# Polar metabolites in the heart of 3-month-old male C57BL/6N mice

Hearts were removed from young adult male C57BL/6NCrl mice, snap-frozen in liquid nitrogen and extracted with methanol–water. A targeted negative-mode LC-MS/MS panel measured known polar metabolites.

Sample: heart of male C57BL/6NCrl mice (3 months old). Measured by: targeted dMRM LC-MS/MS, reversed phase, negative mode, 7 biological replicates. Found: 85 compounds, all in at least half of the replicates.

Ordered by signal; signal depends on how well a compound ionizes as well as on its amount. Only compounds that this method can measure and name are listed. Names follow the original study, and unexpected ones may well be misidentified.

1. Malic acid
2. Glycerol 3-phosphate
3. AMP or dGMP
4. Succinic acid
5. Taurine
6. Glutamic acid
7. Glutathione
8. Aspartic acid
9. Glutathione disulfide
10. Citric acid or Isocitric acid
11. NAD+
12. Citramalic acid or 2-Hydroxyglutaric acid
13. Creatine
14. UMP
15. Lactic acid
16. Pantothenic acid
17. dGTP or ATP
18. dGDP or ADP
19. UDP-glucose or UDP-galactose
20. IMP
21. UDP-N-acetylglucosamine
22. Aconitic acid
23. Phenylalanine
24. Uric acid
25. 3-Hydroxybutyric acid
26. Glutamine
27. 5'-Methylthioadenosine
28. Carnitine
29. Uridine
30. Tryptophan
31. CMP
32. NADH
33. Homocitric acid
34. Methionine
35. Phosphoethanolamine
36. Malonic acid
37. 2-Phosphoglyceric acid
38. Tyrosine
39. S-Adenosylhomocysteine
40. Xanthine
41. IDP
42. Dihydroxyacetone phosphate
43. ITP
44. Fructose 1,6-bisphosphate
45. Histidine
46. Hypoxanthine
47. N-Acetylglucosamine 6-phosphate or N-Acetylglucosamine 1-phosphate
48. Coenzyme A
49. UDP
50. Salicylic acid
51. Maleic acid
52. Serine
53. Threonine
54. FAD
55. cAMP
56. gamma-Glutamylcysteine
57. Citrulline
58. Adenylosuccinic acid
59. 2-Aminoadipic acid
60. Adenine
61. Arginine
62. Uracil
63. Allantoin
64. Carbamoylaspartic acid
65. Asparagine
66. Sphinganine
67. CDP
68. Pyridoxal 5'-phosphate
69. NADP+
70. Pyruvic acid
71. Adipic acid or Methylglutaric acid or 2,2-Dimethylsuccinic acid
72. Creatinine
73. 2-Oxovaleric acid
74. Glyceric acid
75. trans-4-Hydroxyproline
76. Shikimic acid
77. Deoxyuridine
78. GDP
79. Argininosuccinic acid
80. Kynurenine
81. Leucine or Isoleucine
82. NADPH
83. Cytidine
84. Proline
85. Pyridoxal

TCA-cycle acids (malate, succinate, citrate), glycerol 3-phosphate, adenine nucleotides, NAD+, creatine and taurine dominate, which fits the heart's heavy oxidative metabolism. Response differs between compounds, so ranks are approximate.